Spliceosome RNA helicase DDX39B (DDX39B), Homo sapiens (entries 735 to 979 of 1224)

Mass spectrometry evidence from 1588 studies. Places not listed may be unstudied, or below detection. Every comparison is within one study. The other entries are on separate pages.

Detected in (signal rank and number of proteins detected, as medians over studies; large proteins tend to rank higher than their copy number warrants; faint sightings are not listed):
IGROV1 cells: rank 1100 of 5200 (1 study)
monocyte-derived mature dendritic cells (Homo sapiens with Human alphaherpesvirus 2): rank 920 of 3900 (1 study)
prostate: rank 740 of 2500 (4 studies, 290 to 1600)
cerebellum: rank 880 of 3500 (4 studies, 360 to 1900)
pericytes (Homo sapiens with Human immunodeficiency virus 1 with Severe acute respiratory syndrome coronavirus 2): rank 1200 of 6500 (1 study)
type 2 skeletal muscle fibers: rank 650 of 1900 (1 study)
primary hepatocytes: rank 1000 of 4900 (3 studies, 490 to 1200)
KBM-7 cells: rank 1300 of 7500 (1 study)
sputum: rank 710 of 2200 (2 studies, 600 to 820)
temporal cortex: rank 1000 of 4800 (2 studies, 780 to 1300)
sensorimotor cortex: rank 860 of 3200 (1 study)
Hs 578T cells: rank 1100 of 5600 (2 studies, 94 to 2200)
CHME3 cells: rank 940 of 3800 (1 study)
prefrontal cortex: rank 1100 of 5100 (2 studies, 860 to 1300)
aortic valve: rank 950 of 3800 (1 study)
subcutaneous adipose tissue: rank 860 of 3100 (4 studies, 440 to 940)
premotor cortex: rank 940 of 3700 (1 study)
thrombus: rank 750 of 2300 (1 study)
hepatocyte spheroids: rank 880 of 3200 (3 studies, 530 to 920)
frontal cortex: rank 940 of 3700 (5 studies, 900 to 1500)
pericytes (Homo sapiens with Severe acute respiratory syndrome coronavirus 2): rank 1300 of 6500 (1 study)
ovarian clear cell carcinoma cells: rank 1200 of 6100 (1 study)
pheochromocytoma cells: rank 960 of 3600 (1 study)
uterine fluid: rank 780 of 2400 (1 study)
NCI-H929 cells: rank 1500 of 8500 (1 study)
SF188 cells: rank 840 of 2800 (1 study)
urinary bladder: rank 890 of 3100 (2 studies, 690 to 1100)
astrocytes (Homo sapiens with Human immunodeficiency virus 1 with Severe acute respiratory syndrome coronavirus 2): rank 1200 of 5600 (1 study)
H4 cells: rank 1200 of 5100 (1 study)
HEK293T cells (Homo sapiens with Human immunodeficiency virus 2): rank 470 of 820 (1 study)
follicular fluid: rank 510 of 980 (1 study)
activated CD4+ T cells: rank 960 of 3400 (1 study)
ES-2 cells: rank 1100 of 4800 (1 study)
CHLA-266 cells: rank 860 of 2700 (1 study)
mature monocyte-derived dendritic cells (Homo sapiens with human herpesvirus 2): rank 1000 of 3800 (1 study)
interventricular septum: rank 1200 of 5400 (1 study)
heart: rank 880 of 2800 (5 studies, 580 to 1300)
gingiva: rank 640 of 1400 (1 study)
type 1 skeletal muscle fibers: rank 750 of 1900 (1 study)
OKF6/TERT1 cells: rank 1100 of 4100 (1 study)
mature monocyte-derived dendritic cells (Homo sapiens with human herpesvirus 1): rank 1100 of 3800 (1 study)
right atrial appendage: rank 1100 of 3900 (1 study)
vertebra: rank 1300 of 5700 (1 study)
KURAMOCHI cells: rank 1200 of 5100 (1 study)
anus: rank 890 of 2600 (1 study)
skeletal muscle: rank 860 of 2400 (13 studies, middle half 690 to 940)
occipital cortex: rank 1100 of 3800 (1 study)
epithelial cells: rank 940 of 2900 (1 study)
SeAx cells: rank 1000 of 3500 (1 study)
astrocytes (Homo sapiens with Severe acute respiratory syndrome coronavirus 2): rank 1300 of 5600 (1 study)
HFE145 cells: rank 870 of 2400 (1 study)
muscle-tendon tissue: rank 980 of 3000 (1 study)
LM2 cells: rank 1500 of 7400 (1 study)
right ventricle myocardium: rank 920 of 2600 (1 study)
seminal vesicle: rank 780 of 1800 (1 study)
ocular surface: rank 730 of 1600 (1 study)
hippocampus: rank 1200 of 4200 (3 studies, 980 to 1600)
myocardium: rank 980 of 2800 (1 study)
HepaRG cells: rank 870 of 2200 (3 studies, 690 to 1100)
parietal cortex: rank 1100 of 3700 (1 study)
cervical squamous cell carcinoma cells: rank 1500 of 6300 (1 study)
sural nerve: rank 580 of 920 (1 study)
NB1 cells: rank 1700 of 8300 (2 studies, 510 to 3000)
telencephalic organoids: rank 1500 of 5900 (1 study)
carotid atherosclerotic plaque: rank 1000 of 3000 (2 studies, 630 to 1500)
colorectal adenoma: rank 1400 of 5200 (2 studies, 1000 to 1700)
liver spheroids: rank 1200 of 3700 (2 studies, 950 to 1400)
vertebral bone marrow: rank 530 of 760 (1 study)
mesangial cells: rank 1600 of 6800 (1 study)
dorsolateral prefrontal cortex: rank 1000 of 2800 (1 study)
MDA-MB-231-LM2 cells: rank 1500 of 5600 (1 study)
osteoblasts: rank 1700 of 7100 (1 study)
AMO-1 cells: rank 1200 of 3900 (2 studies, 660 to 1800)
amygdala: rank 820 of 1700 (1 study)
tear fluid: rank 1000 of 2700 (6 studies, 580 to 1400)
mammary gland: rank 610 of 950 (1 study)
OMM2.3 cells: rank 1200 of 3300 (1 study)
NUGC-4 cells: rank 990 of 2300 (1 study)
gingival crevicular fluid (Homo sapiens with microbial community): rank 1000 of 2500 (1 study)
bone marrow mesenchymal stem cells: rank 1500 of 5500 (2 studies, 1400 to 1700)
786-O cells: rank 840 of 1600 (3 studies, 330 to 920)
decidua: rank 910 of 1900 (1 study)
skeletal muscle fibers: rank 970 of 2200 (5 studies, 550 to 1200)
mural thrombus: rank 880 of 1700 (1 study)
appendix: rank 960 of 2000 (1 study)
temporal lobe: rank 1400 of 3800 (1 study)
heart left ventricle: rank 1700 of 5500 (3 studies, 780 to 2100)
germinal vesicle oocytes: rank 1800 of 6000 (1 study)
soleus muscle: rank 1600 of 4700 (2 studies, 1300 to 1800)
MCF7 and T47D cells: rank 2000 of 7400 (1 study)
2-cell embryo: rank 1800 of 6100 (1 study)
OVSAHO cells: rank 1700 of 5000 (1 study)
cultured breast cell line: rank 2000 of 6900 (1 study)
skull: rank 1500 of 4200 (2 studies, 1300 to 1800)
aortic smooth muscle cells: rank 1800 of 5300 (1 study)
skull bone marrow: rank 1600 of 4300 (1 study)
medulla oblongata: rank 1300 of 2900 (1 study)
carotid artery: rank 1200 of 2200 (1 study)
iPSC-derived midbrain dopaminergic neurons: rank 2100 of 6800 (2 studies, 960 to 3200)
vertebra bone marrow: rank 1900 of 5400 (1 study)
HCT-15 cells: rank 2000 of 5900 (2 studies, 120 to 3800)
entorhinal cortex: rank 1800 of 4800 (1 study)
lymph node perfusate: rank 1000 of 1500 (1 study)
dental plaque (microbial community with Homo sapiens): rank 1300 of 2500 (1 study)
differentiated neurons: rank 1500 of 3200 (1 study)
HLE-B3 cells: rank 1800 of 4600 (1 study)
Huh7 cells (Homo sapiens with MERS coronavirus): rank 2200 of 6900 (1 study)
olfactory mucosa: rank 1600 of 3300 (1 study)
urine: rank 1300 of 2300 (1 study)
spleen: rank 1600 of 3200 (1 study)
meninges: rank 1500 of 2800 (2 studies, 1200 to 1900)
synovial membrane: rank 2400 of 7000 (1 study)
pelvis bone marrow: rank 2100 of 5500 (1 study)
C1R cells: rank 1400 of 2200 (1 study)
KM12L4a cells: rank 2200 of 5600 (1 study)
exocrine pancreas parenchyma: rank 1600 of 2500 (1 study)
GSC456 glioblastoma stem cells: rank 2800 of 7000 (1 study)
temporal artery: rank 2300 of 4200 (1 study)
brainstem: rank 2300 of 4000 (1 study)
CaOV3 cells: rank 2800 of 5000 (1 study)
kidney tubules: rank 2800 of 5000 (1 study)
occipital artery: rank 2600 of 4200 (1 study)
sperm: rank 3000 of 5000 (3 studies, 2400 to 4400)

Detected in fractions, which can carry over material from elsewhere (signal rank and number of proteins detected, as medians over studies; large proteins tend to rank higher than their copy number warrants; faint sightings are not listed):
HEK293F cells, nucleus: rank 21 of 5100 (1 study)
BEAS-2B cells, nucleus: rank 23 of 3600 (1 study)
HEK293 cells, nucleoplasm: rank 32 of 3700 (2 studies, 20 to 44)
KBM-7 cells, chromatin: rank 32 of 3200 (1 study)
Jurkat cells, nucleus: rank 25 of 1900 (1 study)
HEK293 cells, Sarkosyl-soluble fraction: rank 37 of 3300 (1 study)
REH cells, nucleus: rank 29 of 1400 (1 study)
activated naive B cells, nucleus: rank 10 of 86 (1 study)
MDA-MB-231 cells, nucleus: rank 75 of 4600 (1 study)
BLaER1 cells, chromatin: rank 85 of 4800 (1 study)
fetal cortex cerebroids, insoluble extracellular matrix fraction: rank 62 of 2500 (1 study)
kidney organoids, cellular fraction: rank 85 of 4100 (1 study)
naive pluripotent stem cells, chromatin: rank 100 of 5600 (1 study)
foreskin fibroblasts, nucleus: rank 100 of 4500 (1 study)
HEK293 cells, chromatin: rank 110 of 4500 (1 study)
kidney organoids, extracellular matrix: rank 99 of 3500 (1 study)
pancreatic cancer cell lines, nucleus: rank 92 of 2800 (1 study)
SU-DHL-5 cells, chromatin: rank 100 of 3400 (1 study)
U2OS cells, nucleus: rank 88 of 2300 (2 studies, 51 to 120)
HEK293 cells, nucleus: rank 64 of 1200 (1 study)
HCT116 cells, nucleus: rank 100 of 3100 (4 studies, 70 to 230)
HEK293T cells, FUS droplets: rank 93 of 2400 (1 study)
HEK293F cells, cytoplasm: rank 150 of 5700 (1 study)
A549 cells, nucleus: rank 76 of 1500 (1 study)
fetal cortex cerebroids, soluble ECM fraction: rank 110 of 2800 (1 study)
iPSC-derived cortical neurons, insoluble fraction: rank 110 of 3200 (1 study)
fibroblasts, nucleus (Homo sapiens with Murine respirovirus): rank 160 of 6600 (1 study)
fibroblasts, nucleus: rank 170 of 6600 (1 study)
HEK293 cells, polysome fractions 9-10: rank 120 of 2900 (1 study)
U2OS cells, microtubule-enriched residue: rank 120 of 2800 (1 study)
MIA PaCa-2 cells, membranes: rank 110 of 2300 (1 study)
fetal cortex cerebroids, cellular CHAPS-soluble fraction: rank 120 of 2700 (1 study)
HL-60 cells, nucleus: rank 87 of 1300 (1 study)
HUVEC, culture medium: rank 140 of 3100 (1 study)
LoVo cells, culture medium: rank 120 of 2100 (1 study)
rhabdomyosarcoma cells, membranes: rank 170 of 4500 (1 study)
brain microvascular endothelial cells, culture medium: rank 110 of 1700 (1 study)
COLO 205 cells, culture medium: rank 130 of 2200 (1 study)
activated naive B cells, organelles: rank 61 of 470 (1 study)
JEG-3 cells, extracellular vesicles (Homo sapiens with Zika virus): rank 110 of 1600 (1 study)
MDS-L cells, nucleus: rank 140 of 2400 (1 study)
HIPEC cells, extracellular vesicles (Homo sapiens with Human betaherpesvirus 5): rank 140 of 2300 (1 study)
MEG-01 cells, secretome: rank 140 of 2300 (1 study)
KG-1a cells, SMA-resistant membranes: rank 160 of 2700 (1 study)
16HBE14o- cells, microvesicles: rank 200 of 3800 (1 study)
HEK293T cells, culture medium: rank 130 of 1600 (1 study)
engineered vascular tissue, soluble extract: rank 300 of 8100 (1 study)
HEK293 cells, soluble fraction: rank 220 of 4300 (1 study)
engineered vascular tissue, ECM-enriched extract (guanidine): rank 300 of 7800 (1 study)
HT-29 cells, culture medium: rank 160 of 2200 (1 study)
RKO cells, culture medium: rank 160 of 2200 (1 study)
RPE1 cells, chromatin: rank 240 of 4600 (1 study)
NCCIT cells, membranes: rank 210 of 3400 (1 study)
retina, extracellular vesicles: rank 130 of 1300 (1 study)
PNT2 cells, membranes: rank 200 of 3000 (1 study)
Expi293F cells, extracellular vesicles: rank 200 of 2900 (1 study)
HIPEC cells, extracellular vesicles: rank 180 of 2200 (1 study)
MIA PaCa-2 cells, soluble fraction: rank 160 of 2000 (1 study)
HEK293T cells, microsomes: rank 300 of 6400 (1 study)
HEK293F cells, sucrose cushion pellet: rank 170 of 2000 (1 study)
MCF-7 cells, extracellular vesicles: rank 180 of 2300 (2 studies, 66 to 290)
Caco-2 cells, culture medium: rank 180 of 2100 (2 studies, 150 to 200)
H522 cells, culture medium: rank 140 of 1300 (1 study)
MDA-MB-231 cells, sheddome supernatant: rank 180 of 2100 (1 study)
KE-37 cells, centrosomes: rank 220 of 3000 (1 study)
dermal fibroblasts, extracellular matrix: rank 150 of 1400 (1 study)
breast cancer cell lines, culture medium: rank 150 of 1500 (1 study)
MIA PaCa-2 cells, culture medium: rank 210 of 2600 (2 studies, 160 to 250)
HEK293 cells, cytosol: rank 190 of 2200 (2 studies)
HPDE cells, culture medium: rank 180 of 2000 (1 study)
HEK293F cells, cytosol: rank 220 of 2900 (1 study)
pancreatic ductal adenocarcinoma cells, secretome: rank 230 of 3100 (1 study)
MOLM-13 cells, mitochondria: rank 190 of 2100 (1 study)
brain microvessels, microvessels: rank 170 of 1600 (1 study)
LS1034 cells, culture medium: rank 320 of 5700 (1 study)
U2OS cells, SDS-insoluble fraction: rank 140 of 1000 (1 study)
MDA-MB-231 cells, membranes: rank 280 of 4300 (1 study)
JEG-3 cells, extracellular vesicles: rank 180 of 1600 (1 study)
HCT116 cells, culture medium: rank 210 of 2400 (2 studies, 150 to 280)
pancreatic cancer cells, culture medium: rank 160 of 1300 (1 study)
keratinocytes, integrin adhesion complexes: rank 170 of 1500 (1 study)
RPE1 cells, DNA-protein cross-links: rank 210 of 2200 (1 study)
SW1573 cells, culture medium: rank 140 of 970 (1 study)
breast cancer bone metastatic cells, Dact1 condensates: rank 150 of 1100 (1 study)
MDA-MB-231 cells, culture medium: rank 220 of 2300 (2 studies)
LAPC-4 cells, extracellular vesicles: rank 340 of 5600 (1 study)
LoVo cells, extracellular vesicles: rank 210 of 2000 (1 study)
H1703 cells, culture medium: rank 150 of 1100 (1 study)
lung, soluble fraction: rank 230 of 2300 (1 study)
HCT116 cells, extracellular vesicles: rank 200 of 1800 (1 study)
HS-5 cells, culture medium: rank 210 of 1900 (1 study)
MHCCLM3 cells, extracellular vesicles: rank 180 of 1500 (1 study)
HAP1 cells, nucleus: rank 240 of 2400 (1 study)
PANC-1 cells, culture medium: rank 230 of 2200 (2 studies, 160 to 300)
MDA-MB-468 cells, culture medium: rank 240 of 2400 (1 study)
H69AR cells, membranes: rank 140 of 830 (1 study)
U2OS cells, chromatin: rank 300 of 3600 (2 studies, 61 to 530)
H1975 cells, culture medium: rank 170 of 1200 (1 study)
KM12L4a cells, culture medium: rank 260 of 2700 (1 study)
RT4 cells, amyloid fraction: rank 180 of 1300 (1 study)
SUIT-2 cells, culture medium: rank 220 of 1900 (1 study)
skin, cellular extract: rank 200 of 1500 (1 study)
glioblastoma cells, culture medium: rank 250 of 2300 (2 studies, 230 to 270)
iPSC-derived astrocytes, culture medium: rank 300 of 3100 (1 study)
brain microvascular endothelial cells, extracellular vesicles: rank 250 of 2200 (2 studies, 140 to 370)
MHCC97L cells, extracellular vesicles: rank 210 of 1500 (1 study)
SW480 cells, culture medium: rank 340 of 3700 (2 studies, 150 to 520)
adipose-derived mesenchymal stromal cells, culture medium: rank 350 of 3700 (2 studies, 230 to 470)
T128 cells, cell surface: rank 300 of 2800 (1 study)
fibroblasts, mitochondria: rank 280 of 2300 (1 study)
C-33 A cells, cytoplasm: rank 280 of 2300 (1 study)
pancreatic cancer stem cells, culture medium: rank 220 of 1400 (1 study)
HD-MB03 cells, nucleus: rank 270 of 2200 (1 study)
neutrophils, cytosol: rank 230 of 1500 (1 study)
SW480 cells, extracellular vesicles: rank 270 of 2000 (1 study)
umbilical vein endothelial cells, mitochondria (Homo sapiens with Acinetobacter baumannii): rank 300 of 2600 (1 study)
U937 cells, culture medium: rank 280 of 2100 (1 study)
HL-60 cells, SMA-resistant membranes: rank 230 of 1400 (1 study)
A549 cells, culture medium: rank 340 of 2900 (2 studies, 330 to 340)
RPMI 8226 cells, cell surface: rank 260 of 1700 (1 study)
HNSCC cell lines, culture medium: rank 350 of 3000 (1 study)
NGP cells, plasma membrane: rank 470 of 5500 (1 study)